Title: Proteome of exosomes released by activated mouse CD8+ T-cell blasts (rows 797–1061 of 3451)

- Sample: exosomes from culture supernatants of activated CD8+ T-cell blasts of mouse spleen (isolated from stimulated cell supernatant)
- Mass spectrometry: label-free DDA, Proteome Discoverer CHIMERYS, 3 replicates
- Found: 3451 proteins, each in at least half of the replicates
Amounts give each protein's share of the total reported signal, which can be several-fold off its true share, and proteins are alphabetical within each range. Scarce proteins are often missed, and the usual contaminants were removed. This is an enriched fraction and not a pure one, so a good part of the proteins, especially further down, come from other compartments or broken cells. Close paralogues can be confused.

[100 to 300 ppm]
- Aars1 — annotated in: cytoplasm and nucleus
- Akr1a1 — annotated in: cytoplasm and cytosol
- Arcn1 — annotated in: cytoplasm and Golgi
- Arf5 — annotated in: Golgi and cytoplasm
- Arrb2 — annotated in: cytoplasm and nucleus
- Atp11b — annotated in: recycling endosome membrane and early endosome
- Atp2a2 — annotated in: endoplasmic reticulum and sarcoplasmic reticulum membrane
- Chd4 — annotated in: nucleus and cytoplasm
- Clec2d — annotated in: cell membrane
- Cmtm6 — annotated in: cell membrane and early endosome membrane
- Commd3 — annotated in: cytoplasm and nucleus
- Csde1 — annotated in: cytoplasm and stress granule
- Dctn1 — annotated in: cytoplasm and cytoskeleton
- Dhrs4 — annotated in: peroxisome
- Dnttip2 — annotated in: nucleus and nucleolus
- Eif3m — annotated in: cytoplasm
- Eif4a3 — annotated in: nucleus and cytoplasm
- Eif4e — annotated in: cytoplasm and p-body
- Eif4g1 — annotated in: cytoplasm and nucleus
- Epb41l2 — annotated in: cytoplasm and cytoskeleton
- Farsa — annotated in: cytoplasm
- Fh — annotated in: mitochondrion and cytoplasm
- Gbp6 — annotated in: cytoplasmic vesicle
- Glod4 — annotated in: mitochondrion
- Glrx3 — annotated in: cytoplasm and cytosol
- Gmps — annotated in: cytoplasm and cytosol
- Grap2 — annotated in: nucleus and cytoplasm
- H2ax — annotated in: nucleus and chromosome
- Hdac2 — annotated in: nucleus and cytoplasm
- Hint1 — annotated in: cytoplasm and nucleus
- Hnrnpc — annotated in: nucleus
- Ikbke — annotated in: cytoplasm and nucleus
- Jak1 — annotated in: endomembrane system
- Kit — annotated in: cell membrane and cytoplasm
- Klhl6
- Larp1 — annotated in: cytoplasm and cytoplasmic granule
- Lime1 — annotated in: cell membrane
- Lman2 — annotated in: Golgi
- Mcm6 — annotated in: nucleus and chromosome
- Naa40 — annotated in: cytoplasm and nucleus
- Npepps — annotated in: cytoplasm and cytosol
- Nudc — annotated in: cytoplasm and cytoskeleton
- Ogn — annotated in: secreted and extracellular space
- Os9 — annotated in: endoplasmic reticulum
- Ostf1 — annotated in: cytoplasm
- Pef1 — annotated in: cytoplasm and endoplasmic reticulum
- Pfas — annotated in: cytoplasm
- Pitpna — annotated in: cytoplasm and nucleus
- Pold1 — annotated in: nucleus
- Ppp1r7 — annotated in: nucleus
- Prmt5 — annotated in: cytoplasm and nucleus
- Prpf6 — annotated in: nucleus and nucleoplasm
- Psmd12
- Psmd14
- Psmd9
- Psph — annotated in: cytoplasm and cytosol
- Rab1b — annotated in: cytoplasm and membrane
- Rasa3
- Rp2 — annotated in: cell membrane and cell projection
- Rpl31 — annotated in: cytoplasm
- Rps15 — annotated in: cytoplasm
- Septin2 — annotated in: cytoplasm and cytoskeleton
- Sfpq — annotated in: nucleus and cytoplasm
- Slamf6 — annotated in: cell membrane
- Snrpd2 — annotated in: cytoplasm and cytosol
- Tspan4 — annotated in: membrane
- Ube2k — annotated in: cytoplasm
- Vamp2 — annotated in: cytoplasmic vesicle and secretory vesicle
- Was — annotated in: cytoplasm and cytoskeleton
- Ykt6 — annotated in: cytoplasm and cytosol
- Zc3hav1 — annotated in: cytoplasm and nucleus
- Zdhhc20 — annotated in: Golgi and cell membrane

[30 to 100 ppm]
- Abi3 — annotated in: cytoplasm
- Acap1 — annotated in: recycling endosome membrane
- Acat2 — annotated in: cytoplasm and cytosol
- Aip — annotated in: cytoplasm
- Anp32b — annotated in: nucleus
- Anp32e — annotated in: cytoplasm and nucleus
- Ap1g1 — annotated in: Golgi and cytoplasmic vesicle
- Ap1m1 — annotated in: Golgi and cytoplasmic vesicle
- Ap2a2 — annotated in: cell membrane and membrane
- Arf4 — annotated in: Golgi and membrane
- Arhgap1 — annotated in: cytoplasm
- Arhgap18 — annotated in: cytoplasm
- Arpc5l — annotated in: cytoplasm and cytoskeleton
- Atp6v1b2 — annotated in: apical cell membrane and melanosome
- Bin2 — annotated in: cytoplasm and cell projection
- Blvra — annotated in: cytoplasm and cytosol
- Capn1 — annotated in: cytoplasm and cell membrane
- Capn2 — annotated in: cytoplasm and cell membrane
- Capn5
- Capns1 — annotated in: cytoplasm and cell membrane
- Casp8 — annotated in: cytoplasm and nucleus
- Cat — annotated in: peroxisome
- Cc2d1b — annotated in: nucleus
- Ccdc47 — annotated in: endoplasmic reticulum and rough endoplasmic reticulum membrane
- Ccr5 — annotated in: cell membrane
- Cd38 — annotated in: membrane
- Celf2 — annotated in: nucleus and cytoplasm
- Chmp3 — annotated in: cytoplasm and cytosol
- Chmp4b — annotated in: cytoplasm and cytosol
- Cmtm7 — annotated in: membrane
- Cnn2
- Coro2a
- Csnk2b — annotated in: nucleus
- Ctsd — annotated in: lysosome and melanosome
- Ddx6 — annotated in: cytoplasm and p-body
- Def6 — annotated in: cytoplasm and cell membrane
- Dut — annotated in: nucleus
- Efhd2 — annotated in: membrane raft
- Eif2s2 — annotated in: cytoplasm and cytosol
- Elavl1 — annotated in: cytoplasm and nucleus
- Eml4 — annotated in: cytoplasm and cytoskeleton
- Evi2b — annotated in: membrane
- Evl — annotated in: cytoplasm and cytoskeleton
- Exoc2 — annotated in: midbody and midbody ring
- Fas — annotated in: cell membrane and membrane raft
- Fignl1 — annotated in: nucleus and cytoplasm
- Flvcr1 — annotated in: cell membrane and mitochondrion
- Gfpt1
- Gimap3 — annotated in: endoplasmic reticulum
- Glipr1 — annotated in: membrane
- Gnaq — annotated in: cell membrane and Golgi
- Golga7 — annotated in: Golgi
- Grk2 — annotated in: cytoplasm and cell membrane
- Gsdmd — annotated in: cytoplasm and cytosol
- Gspt1
- Gsr — annotated in: mitochondrion and cytoplasm
- Gsto1 — annotated in: cytoplasm and cytosol
- Gtpbp4 — annotated in: nucleus and nucleolus
- H2-T23 — annotated in: membrane
- Helz — annotated in: nucleus
- Hmgb1 — annotated in: nucleus and cytoplasm
- Hmgb2 — annotated in: nucleus and chromosome
- Hnrnpl — annotated in: nucleus and nucleoplasm
- Hsd17b12 — annotated in: endoplasmic reticulum
- Hspa14 — annotated in: cytoplasm and cytosol
- Hspa1b — annotated in: cytoplasm and cytoskeleton
- Hspa9 — annotated in: mitochondrion and nucleus
- Hyou1 — annotated in: endoplasmic reticulum
- Igtp — annotated in: endoplasmic reticulum and cytoplasmic vesicle membrane
- Impa1 — annotated in: cytoplasm
- Inpp5d — annotated in: cytoplasm and cell membrane
- Itch — annotated in: cell membrane and cytoplasm
- Itgae — annotated in: membrane
- Lap3 — annotated in: cytoplasm
- Lat — annotated in: cell membrane
- Lcp2 — annotated in: cytoplasm
- Lgals3bp — annotated in: secreted and extracellular space
- Lin7c — annotated in: cell membrane and basolateral cell membrane
- Lrrc57 — annotated in: membrane
- Lsp1 — annotated in: cell membrane
- Ly6e — annotated in: cell membrane
- Lypla2 — annotated in: cytoplasm
- Macroh2a1 — annotated in: nucleus and chromosome
- Mad2l1 — annotated in: nucleus and chromosome
- Map4 — annotated in: cytoplasm and cytoskeleton
- Mink1 — annotated in: cytoplasm and postsynaptic density
- Mrps18b — annotated in: mitochondrion
- Msh6 — annotated in: nucleus and chromosome
- Mta2 — annotated in: nucleus
- Myl12b
- Nars2 — annotated in: mitochondrion
- Ndrg1 — annotated in: cytoplasm and cytosol
- Nob1 — annotated in: nucleus
- Nop2 — annotated in: nucleus and nucleolus
- Nop58 — annotated in: nucleus and nucleolus
- Ogt — annotated in: cytoplasm and nucleus
- Pfkl — annotated in: cytoplasm
- Picalm — annotated in: cell membrane and membrane
- Piezo1 — annotated in: endoplasmic reticulum and cell membrane
- Pitpnb — annotated in: Golgi and endoplasmic reticulum
- Plac8
- Plekho2
- Pold2 — annotated in: nucleus
- Ppp1cb — annotated in: cytoplasm and nucleus
- Ppp1r18 — annotated in: cytoplasm and cytoskeleton
- Ppp1r9b — annotated in: cytoplasm and cytoskeleton
- Ppp2r2a
- Prkacb — annotated in: cytoplasm and cell membrane
- Prkar1a — annotated in: cell membrane
- Prpf19 — annotated in: nucleus and nucleoplasm
- Psen1 — annotated in: endoplasmic reticulum and Golgi
- Psmd4
- Psmd5
- Psme3 — annotated in: nucleus and cytoplasm
- Psme4 — annotated in: cytoplasm and cytosol
- Ptgir — annotated in: cell membrane
- Ptprj — annotated in: cell membrane and cell projection
- Rab18 — annotated in: endoplasmic reticulum and Golgi
- Rab27a — annotated in: membrane and melanosome
- Rab5a — annotated in: cell membrane and early endosome membrane
- Ranbp1
- Rasgrp2 — annotated in: cytoplasm and cytosol
- Rbm34 — annotated in: nucleus and nucleolus
- Rbm39 — annotated in: nucleus
- Rgs19 — annotated in: membrane
- Rheb — annotated in: endomembrane system and lysosome
- Riox2 — annotated in: nucleus and nucleolus
- Rnf213 — annotated in: cytoplasm and cytosol
- Rpl35 — annotated in: cytoplasm
- Rpl7l1
- Rrm1 — annotated in: cytoplasm
- Rrm2 — annotated in: cytoplasm and nucleus
- Rsl1d1 — annotated in: nucleus and nucleolus
- S100a10
- Sacm1l — annotated in: endoplasmic reticulum and Golgi
- Sar1b — annotated in: endoplasmic reticulum and Golgi
- Scamp3 — annotated in: membrane
- Scarb1 — annotated in: cell membrane and membrane
- Sec23b — annotated in: cytoplasmic vesicle and copii-coated vesicle membrane
- Sell — annotated in: cell membrane
- Septin1 — annotated in: cytoplasm and cytoskeleton
- Serpinb6 — annotated in: cytoplasm
- Serpinf1 — annotated in: secreted and melanosome
- Sh3bgrl3 — annotated in: cytoplasm and cytosol
- Sh3kbp1 — annotated in: cytoplasm and cytoskeleton
- Sipa1l3 — annotated in: apical cell membrane
- Sla2 — annotated in: cytoplasm and cell membrane
- Slc31a1 — annotated in: cell membrane and early endosome membrane
- Slc7a3 — annotated in: cell membrane
- Smc2 — annotated in: nucleus and cytoplasm
- Snrnp70 — annotated in: nucleus and nucleoplasm
- Snrpb — annotated in: cytoplasm and cytosol
- Snrpd1 — annotated in: cytoplasm and cytosol
- Snx2 — annotated in: early endosome membrane and cell projection
- Srrt — annotated in: nucleus and nucleoplasm
- Srsf6 — annotated in: nucleus
- Ssrp1 — annotated in: nucleus and chromosome
- Stat5a — annotated in: cytoplasm and nucleus
- Stk4 — annotated in: cytoplasm and nucleus
- Stt3a — annotated in: endoplasmic reticulum
- Stx11 — annotated in: membrane and Golgi
- Stxbp1 — annotated in: cytoplasm and cytosol
- Supt5h — annotated in: nucleus
- Tardbp — annotated in: nucleus and cytoplasm
- Thop1 — annotated in: cytoplasm
- Tlr1 — annotated in: cell membrane and cytoplasmic vesicle
- Tmem185b — annotated in: membrane
- Tmod3 — annotated in: cytoplasm and cytoskeleton
- Tnfaip8 — annotated in: cytoplasm
- Tnfrsf4 — annotated in: membrane
- Tnip1 — annotated in: cytoplasm and nucleus
- Tra2b — annotated in: nucleus
- Tsn — annotated in: cytoplasm and nucleus
- Ttc7b — annotated in: cytoplasm and cytosol
- Ttyh3 — annotated in: cell membrane
- U2af2 — annotated in: nucleus
- Ube2d3 — annotated in: cell membrane and endosome membrane
- Ube2m
- Upf1 — annotated in: cytoplasm and p-body
- Utp4 — annotated in: nucleus and nucleolus
- Vamp8 — annotated in: lysosome and late endosome membrane
- Vat1 — annotated in: cytoplasm and mitochondrion
- Vav1
- Vdac2 — annotated in: mitochondrion and membrane
- Vps25 — annotated in: cytoplasm and endosome membrane
- Vps36 — annotated in: cytoplasm and endosome
- Vta1 — annotated in: cytoplasm and endosome membrane
- Wdr12 — annotated in: nucleus and nucleolus
- Xpo7 — annotated in: cytoplasm and nucleus
- Xrcc6 — annotated in: nucleus and chromosome
- Xrn2 — annotated in: nucleus and nucleolus
- Ybx1 — annotated in: cytoplasm and nucleus
- Zdhhc5 — annotated in: cell membrane